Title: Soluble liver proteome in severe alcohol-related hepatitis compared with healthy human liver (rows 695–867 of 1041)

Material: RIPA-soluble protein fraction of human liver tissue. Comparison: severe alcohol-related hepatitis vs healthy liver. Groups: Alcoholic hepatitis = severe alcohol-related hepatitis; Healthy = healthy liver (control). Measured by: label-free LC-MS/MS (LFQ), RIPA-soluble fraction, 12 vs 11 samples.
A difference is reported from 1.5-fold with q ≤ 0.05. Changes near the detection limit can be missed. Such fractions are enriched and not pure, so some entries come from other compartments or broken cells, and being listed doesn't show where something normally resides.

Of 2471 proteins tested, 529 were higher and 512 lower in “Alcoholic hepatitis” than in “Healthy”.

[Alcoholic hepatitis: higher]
• GSR (Glutathione reductase, mitochondrial)  1.9-fold, 11/12 agree, q=2e-05
• DDAH2 (Putative hydrolase DDAH2)  1.9-fold, 12/12 agree, q=0.0004
• TNS1 (Tensin-1)  1.9-fold, 11/12 agree, q=0.0008
• SCARB2 (Lysosome membrane protein 2)  1.9-fold, 12/12 agree, q=0.005
• SUMO2 (Small ubiquitin-related modifier 2)  1.8-fold, 9/11 agree, q=0.007
• IGHG1 (Immunoglobulin gamma-1 heavy chain)  1.8-fold, 11/12 agree, q=0.02
• HCFC1 (Host cell factor 1)  1.8-fold, 11/11 agree, q=0.001
• FKBP5 (Peptidyl-prolyl cis-trans isomerase FKBP5)  1.8-fold, 12/12 agree, q=8e-05
• LAMP1 (Lysosome-associated membrane glycoprotein 1)  1.8-fold, 11/12 agree, q=0.002
• ESYT1 (Extended synaptotagmin-1)  1.8-fold, 12/12 agree, q=0.0003
• ANK3 (Ankyrin-3)  1.8-fold, 11/12 agree, q=0.02
• HNRNPH3 (Heterogeneous nuclear ribonucleoprotein H3)  1.8-fold, 12/12 agree, q=0.0002
• PRMT1 (Protein arginine N-methyltransferase 1)  1.8-fold, 11/11 agree, q=0.007
• FLII (Protein flightless-1 homolog)  1.8-fold, 12/12 agree, q=0.003
• CBX3 (Chromobox protein homolog 3)  1.8-fold, 12/12 agree, q=0.0004
• HSPH1 (Heat shock protein 105 kDa)  1.8-fold, 12/12 agree, q=0.0003
• FABP3 (Fatty acid-binding protein, heart)  1.8-fold, 11/12 agree, q=0.02
• PLOD3 (Multifunctional procollagen lysine hydroxylase and glycosyltransferase LH3)  1.8-fold, 12/12 agree, q=0.0006
• TXNL1 (Thioredoxin-like protein 1)  1.8-fold, 12/12 agree, q=0.0001
• PDLIM1 (PDZ and LIM domain protein 1)  1.8-fold, 12/12 agree, q=2e-05
• HSPB1 (Heat shock protein beta-1)  1.8-fold, 12/12 agree, q=1e-05
• TP53I3 (Quinone oxidoreductase PIG3)  1.8-fold, 12/12 agree, q=0.04
• POGLUT3 (Protein O-glucosyltransferase 3)  1.8-fold, 9/9 agree, q=0.002
• RUVBL1 (RuvB-like 1)  1.8-fold, 12/12 agree, q=2e-05
• ACTR2 (Actin-related protein 2)  1.8-fold, 12/12 agree, q=1e-05
• P0DOX7 (Immunoglobulin kappa light chain)  1.8-fold, 11/12 agree, q=0.04
• NECAP2 (Adaptin ear-binding coat-associated protein 2)  1.8-fold, 10/10 agree, q=0.002
• MACROH2A1 (Core histone macro-H2A.1)  1.8-fold, 12/12 agree, q=3e-05
• IGKC (Immunoglobulin kappa constant)  1.8-fold, 10/12 agree, q=0.05
• XRCC5 (X-ray repair cross-complementing protein 5)  1.8-fold, 12/12 agree, q=0.0003
• SNRPD3 (Small nuclear ribonucleoprotein Sm D3)  1.8-fold, 12/12 agree, q=0.0008
• SHTN1 (Shootin-1)  1.8-fold, 12/12 agree, q=0.0002
• PAFAH2 (Platelet-activating factor acetylhydrolase 2, cytoplasmic)  1.8-fold, 11/12 agree, q=0.04
• VASP (Vasodilator-stimulated phosphoprotein)  1.8-fold, 9/12 agree, q=0.02
• XRCC6 (X-ray repair cross-complementing protein 6)  1.8-fold, 12/12 agree, q=3e-05
• MACROH2A2 (Core histone macro-H2A.2)  1.8-fold, 11/11 agree, q=0.0005
• ITGA9 (Integrin alpha-9)  1.8-fold, 11/11 agree, q=0.01
• RUVBL2 (RuvB-like 2)  1.8-fold, 12/12 agree, q=0.0006
• SEPTIN9 (Septin-9)  1.8-fold, 12/12 agree, q=0.0001
• H1-5 (Histone H1.5)  1.8-fold, 10/12 agree, q=0.008
• PTPN6 (Tyrosine-protein phosphatase non-receptor type 6)  1.8-fold, 12/12 agree, q=0.0008
• IGHG3 (Immunoglobulin heavy constant gamma 3)  1.8-fold, 11/12 agree, q=0.05
• MACF1 (Microtubule-actin cross-linking factor 1, isoforms 1/2/3/4/5)  1.8-fold, 12/12 agree, q=0.0001
• RHOC (Rho-related GTP-binding protein RhoC)  1.8-fold, 12/12 agree, q=2e-06
• TMOD3 (Tropomodulin-3)  1.8-fold, 12/12 agree, q=0.0002
• TNS3 (Tensin-3)  1.8-fold, 11/12 agree, q=0.004
• CD9 (CD9 antigen)  1.8-fold, 11/12 agree, q=0.03
• ACOX3 (Peroxisomal acyl-coenzyme A oxidase 3)  1.7-fold, 12/12 agree, q=6e-06
• ACTR3 (Actin-related protein 3)  1.7-fold, 12/12 agree, q=1e-06
• MAPK3 (Mitogen-activated protein kinase 3)  1.7-fold, 12/12 agree, q=0.02
• GLB1 (Beta-galactosidase)  1.7-fold, 11/12 agree, q=0.004
• RHOA (Transforming protein RhoA)  1.7-fold, 12/12 agree, q=0.0001
• CAVIN1 (Caveolae-associated protein 1)  1.7-fold, 12/12 agree, q=0.03
• MRPL39 (Large ribosomal subunit protein mL39)  1.7-fold, 11/11 agree, q=0.04
• ADISSP (Adipose-secreted signaling protein)  1.7-fold, 11/11 agree, q=0.001
• TPR (Nucleoprotein TPR)  1.7-fold, 12/12 agree, q=0.0002
• HAL (Histidine ammonia-lyase)  1.7-fold, 10/11 agree, q=0.008
• DDX3X/DDX3Y (ATP-dependent RNA helicase DDX3X)  1.7-fold, 11/12 agree, q=0.002
• FAM98B (Protein FAM98B)  1.7-fold, 12/12 agree, q=6e-05
• GNAS (Guanine nucleotide-binding protein G(s) subunit alpha isoforms XLas)  1.7-fold, 12/12 agree, q=0.0003
• STAU1 (Double-stranded RNA-binding protein Staufen homolog 1)  1.7-fold, 10/12 agree, q=0.01
• ATP6V1B2 (V-type proton ATPase subunit B, brain isoform)  1.7-fold, 12/12 agree, q=0.0005
• PITPNA (Phosphatidylinositol transfer protein alpha isoform)  1.7-fold, 12/12 agree, q=0.0009
• EMC1 (ER membrane protein complex subunit 1)  1.7-fold, 12/12 agree, q=0.0004
• CHMP4B (Charged multivesicular body protein 4b)  1.7-fold, 12/12 agree, q=2e-06
• WARS1 (Tryptophan--tRNA ligase, cytoplasmic)  1.7-fold, 11/12 agree, q=0.0008
• SNRPA (U1 small nuclear ribonucleoprotein A)  1.7-fold, 12/12 agree, q=0.0001
• ARFGAP3 (ADP-ribosylation factor GTPase-activating protein 3)  1.7-fold, 9/10 agree, q=0.01
• SSB (Lupus La protein)  1.7-fold, 11/12 agree, q=0.003
• TKT (Transketolase)  1.7-fold, 12/12 agree, q=8e-05
• FERMT3 (Fermitin family homolog 3)  1.7-fold, 12/12 agree, q=0.008
• GNB2 (Guanine nucleotide-binding protein G(I)/G(S)/G(T) subunit beta-2)  1.7-fold, 12/12 agree, q=1e-06
• OPTN (Optineurin)  1.7-fold, 9/10 agree, q=0.01
• CYBB (NADPH oxidase 2)  1.7-fold, 11/12 agree, q=0.005
• MBOAT7 (Membrane-bound acylglycerophosphatidylinositol O-acyltransferase MBOAT7)  1.7-fold, 6/6 agree, q=0.02
• SSBP1 (Single-stranded DNA-binding protein, mitochondrial)  1.7-fold, 12/12 agree, q=0.0002
• ARPC3 (Actin-related protein 2/3 complex subunit 3)  1.7-fold, 12/12 agree, q=0.0002
• GALNT2 (Polypeptide N-acetylgalactosaminyltransferase 2)  1.7-fold, 11/12 agree, q=0.03
• RTCB (RNA-splicing ligase RtcB homolog)  1.7-fold, 12/12 agree, q=2e-06
• AP2A1 (AP-2 complex subunit alpha-1)  1.7-fold, 12/12 agree, q=0.001
• RSU1 (Ras suppressor protein 1)  1.7-fold, 11/12 agree, q=0.001
• GMFG (Glia maturation factor gamma)  1.7-fold, 8/9 agree, q=0.01
• XPNPEP1 (Xaa-Pro aminopeptidase 1)  1.7-fold, 12/12 agree, q=0.0001
• HIP1 (Huntingtin-interacting protein 1)  1.7-fold, 9/10 agree, q=0.02
• BCAM (Basal cell adhesion molecule)  1.7-fold, 12/12 agree, q=0.03
• PPP2CA (Serine/threonine-protein phosphatase 2A catalytic subunit alpha isoform)  1.7-fold, 12/12 agree, q=1e-05

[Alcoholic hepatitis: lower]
• NDUFA6 (NADH dehydrogenase [ubiquinone] 1 alpha subcomplex subunit 6)  2-fold, 11/11 agree, q=0.0007
• ASGR2 (Asialoglycoprotein receptor 2)  2-fold, 8/8 agree, q=0.0003
• CYP4F11 (Cytochrome P450 4F11)  2-fold, 11/11 agree, q=0.002
• MTARC1 (Mitochondrial amidoxime-reducing component 1)  1.9-fold, 12/12 agree, q=0.003
• ESPN (Espin)  1.9-fold, 7/8 agree, q=0.02
• CRYM (Ketimine reductase mu-crystallin)  1.9-fold, 6/6 agree, q=0.002
• PRPS1 (Ribose-phosphate pyrophosphokinase 1)  1.9-fold, 9/10 agree, q=0.0003
• AHCY (Adenosylhomocysteinase)  1.9-fold, 12/12 agree, q=6e-06
• GALM (Galactose mutarotase)  1.9-fold, 12/12 agree, q=0.0004
• FKBP2 (Peptidyl-prolyl cis-trans isomerase FKBP2)  1.9-fold, 12/12 agree, q=8e-06
• PRDX3 (Thioredoxin-dependent peroxide reductase, mitochondrial)  1.9-fold, 12/12 agree, q=0.0002
• APOH (Beta-2-glycoprotein 1)  1.9-fold, 12/12 agree, q=0.003
• KMO (Kynurenine 3-monooxygenase)  1.9-fold, 12/12 agree, q=0.0008
• UFM1 (Ubiquitin-fold modifier 1)  1.9-fold, 10/11 agree, q=0.002
• ADH5 (Alcohol dehydrogenase class-3)  1.9-fold, 12/12 agree, q=2e-06
• FBP2 (Fructose-1,6-bisphosphatase isozyme 2)  1.9-fold, 10/12 agree, q=0.009
• ATP5MG (ATP synthase F(0) complex subunit g, mitochondrial)  1.9-fold, 12/12 agree, q=7e-05
• STEAP3 (Metalloreductase STEAP3)  1.9-fold, 11/12 agree, q=0.002
• PSME1 (Proteasome activator complex subunit 1)  1.9-fold, 12/12 agree, q=4e-06
• PRKAA1 (5'-AMP-activated protein kinase catalytic subunit alpha-1)  1.9-fold, 12/12 agree, q=0.0001
• SAR1B (Small COPII coat GTPase SAR1B)  1.9-fold, 10/10 agree, q=0.0007
• DNPH1 (5-hydroxymethyl-dUMP N-hydrolase)  1.9-fold, 9/9 agree, q=0.003
• PLA2G12B (Group XIIB secretory phospholipase A2-like protein)  1.9-fold, 7/7 agree, q=0.002
• SEC61B (Protein transport protein Sec61 subunit beta)  1.9-fold, 4/4 agree, q=0.0008
• GLO1 (Lactoylglutathione lyase)  1.9-fold, 12/12 agree, q=3e-05
• UQCRQ (Cytochrome b-c1 complex subunit 8)  1.9-fold, 12/12 agree, q=0.006
• LDHD (Probable D-lactate dehydrogenase, mitochondrial)  1.9-fold, 11/11 agree, q=0.005
• AADAC (Arylacetamide deacetylase)  1.9-fold, 12/12 agree, q=0.0002
• PXMP2 (Peroxisomal membrane protein 2)  1.9-fold, 6/6 agree, q=0.0009
• MIF (Macrophage migration inhibitory factor)  1.9-fold, 10/12 agree, q=0.008
• MAOB (Amine oxidase [flavin-containing] B)  1.9-fold, 12/12 agree, q=9e-05
• OPA3 (Optic atrophy 3 protein)  1.9-fold, 8/10 agree, q=0.02
• OTC (Ornithine transcarbamylase, mitochondrial)  1.9-fold, 12/12 agree, q=0.0004
• MAOA (Amine oxidase [flavin-containing] A)  1.9-fold, 12/12 agree, q=0.0006
• RBP5 (Retinol-binding protein 5)  1.9-fold, 12/12 agree, q=3e-05
• PRPS2 (Ribose-phosphate pyrophosphokinase 2)  1.9-fold, 11/11 agree, q=0.0006
• NDUFA7 (NADH dehydrogenase [ubiquinone] 1 alpha subcomplex subunit 7)  1.9-fold, 11/12 agree, q=0.003
• CARHSP1 (Calcium-regulated heat-stable protein 1)  1.9-fold, 5/5 agree, q=0.03
• A1BG (Alpha-1B-glycoprotein)  1.9-fold, 9/11 agree, q=0.01
• DDI2 (Protein DDI1 homolog 2)  1.9-fold, 11/11 agree, q=0.002
• HMGCL (Hydroxymethylglutaryl-CoA lyase, mitochondrial)  1.9-fold, 11/12 agree, q=0.0002
• AKR7A2 (Aflatoxin B1 aldehyde reductase member 2)  1.9-fold, 12/12 agree, q=1e-05
• ECI1 (Enoyl-CoA delta isomerase 1, mitochondrial)  1.9-fold, 12/12 agree, q=0.0004
• TMT1A (Thiol S-methyltransferase TMT1A)  1.9-fold, 11/12 agree, q=0.001
• PAPSS2 (Bifunctional 3'-phosphoadenosine 5'-phosphosulfate synthase 2)  1.9-fold, 10/10 agree, q=0.01
• ISOC2 (Isochorismatase domain-containing protein 2)  1.8-fold, 10/12 agree, q=0.01
• PRDX2 (Peroxiredoxin-2)  1.8-fold, 12/12 agree, q=0.0007
• DDAH1 (N(G),N(G)-dimethylarginine dimethylaminohydrolase 1)  1.8-fold, 12/12 agree, q=0.0006
• SLC37A4 (Glucose-6-phosphate exchanger SLC37A4)  1.8-fold, 9/12 agree, q=0.02
• OCIAD2 (OCIA domain-containing protein 2)  1.8-fold, 10/12 agree, q=0.006
• STARD10 (START domain-containing protein 10)  1.8-fold, 12/12 agree, q=0.0001
• ALDH1A1 (Aldehyde dehydrogenase 1A1)  1.8-fold, 12/12 agree, q=2e-05
• DECR2 (Peroxisomal 2,4-dienoyl-CoA reductase [(3E)-enoyl-CoA-producing])  1.8-fold, 9/11 agree, q=0.02
• IVD (Isovaleryl-CoA dehydrogenase, mitochondrial)  1.8-fold, 11/12 agree, q=0.0001
• ALDH4A1 (Delta-1-pyrroline-5-carboxylate dehydrogenase, mitochondrial)  1.8-fold, 12/12 agree, q=2e-05
• UGT1A4 (UDP-glucuronosyltransferase 1A4)  1.8-fold, 12/12 agree, q=0.006
• HGD (Homogentisate 1,2-dioxygenase)  1.8-fold, 12/12 agree, q=0.001
• NIPSNAP2 (Protein NipSnap homolog 2)  1.8-fold, 12/12 agree, q=0.0007
• SLC25A5 (ADP/ATP translocase 2)  1.8-fold, 12/12 agree, q=2e-05
• PHYHD1 (Phytanoyl-CoA dioxygenase domain-containing protein 1)  1.8-fold, 12/12 agree, q=3e-05
• PSME2 (Proteasome activator complex subunit 2)  1.8-fold, 10/12 agree, q=0.003
• PLPBP (Pyridoxal phosphate homeostasis protein)  1.8-fold, 11/12 agree, q=0.002
• GAMT (Guanidinoacetate N-methyltransferase)  1.8-fold, 10/12 agree, q=0.02
• ALDH3A2 (Aldehyde dehydrogenase family 3 member A2)  1.8-fold, 12/12 agree, q=0.0001
• ENPP1 (Ectonucleotide pyrophosphatase/phosphodiesterase family member 1)  1.8-fold, 8/8 agree, q=0.006
• NDUFA10 (NADH dehydrogenase [ubiquinone] 1 alpha subcomplex subunit 10, mitochondrial)  1.8-fold, 9/12 agree, q=0.01
• ERP29 (Endoplasmic reticulum resident protein 29)  1.8-fold, 12/12 agree, q=0.0001
• HSDL2 (Hydroxysteroid dehydrogenase-like protein 2)  1.8-fold, 11/12 agree, q=0.0001
• THEM6 (Protein THEM6)  1.8-fold, 12/12 agree, q=0.0004
• ALDH1B1 (Aldehyde dehydrogenase X, mitochondrial)  1.8-fold, 10/12 agree, q=0.03
• PAH (Phenylalanine-4-hydroxylase)  1.8-fold, 11/12 agree, q=0.03
• IQGAP2 (Ras GTPase-activating-like protein IQGAP2)  1.8-fold, 12/12 agree, q=0.004
• BDH2 (Dehydrogenase/reductase SDR family member 6)  1.8-fold, 12/12 agree, q=9e-05
• CAD (Multifunctional protein CAD)  1.8-fold, 12/12 agree, q=0.004
• NDUFA13 (NADH dehydrogenase [ubiquinone] 1 alpha subcomplex subunit 13)  1.8-fold, 12/12 agree, q=0.0006
• ACO1 (Cytoplasmic aconitate hydratase)  1.8-fold, 12/12 agree, q=3e-05
• SAR1A (Small COPII coat GTPase SAR1A)  1.7-fold, 8/8 agree, q=0.002
• PCYOX1 (Prenylcysteine oxidase 1)  1.7-fold, 12/12 agree, q=2e-05
• ENO2 (Gamma-enolase)  1.7-fold, 11/12 agree, q=0.003
• TMEM176B (Transmembrane protein 176B)  1.7-fold, 4/4 agree, q=0.03
• MTDH (Protein LYRIC)  1.7-fold, 10/10 agree, q=0.0005
• RPL27 (Large ribosomal subunit protein eL27)  1.7-fold, 11/12 agree, q=0.02
• NUDT6 (Nucleoside diphosphate-linked moiety X motif 6)  1.7-fold, 3/3 agree, q=0.02
• KNG1 (Kininogen-1)  1.7-fold, 10/12 agree, q=0.01
• COASY (Bifunctional coenzyme A synthase)  1.7-fold, 12/12 agree, q=0.002
• LPCAT3 (Lysophospholipid acyltransferase 5)  1.7-fold, 10/10 agree, q=0.006
• ACADM (Medium-chain specific acyl-CoA dehydrogenase, mitochondrial)  1.7-fold, 11/12 agree, q=0.02